## LD40944p (anon-WO0140519.201), Drosophila melanogaster

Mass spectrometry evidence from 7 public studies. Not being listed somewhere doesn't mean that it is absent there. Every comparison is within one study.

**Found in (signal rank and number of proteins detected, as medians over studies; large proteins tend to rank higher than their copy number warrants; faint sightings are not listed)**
* head  no. 2300 of 5300 (3 studies, 840 to 3000)
* larva  no. 2800 of 5000 (1 study)
* S2R+ cells  no. 2900 of 4200 (1 study)
* prepupa  no. 4100 of 6900 (1 study)

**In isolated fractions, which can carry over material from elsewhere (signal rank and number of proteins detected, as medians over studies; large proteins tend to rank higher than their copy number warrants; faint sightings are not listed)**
* Kc167 cells, nucleus  no. 810 of 3600 (1 study)

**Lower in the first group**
* dissected guts of adult female Drosophila melanogaster; P. entomophila infection (16 h) vs uninfected: 1.8× (n=5)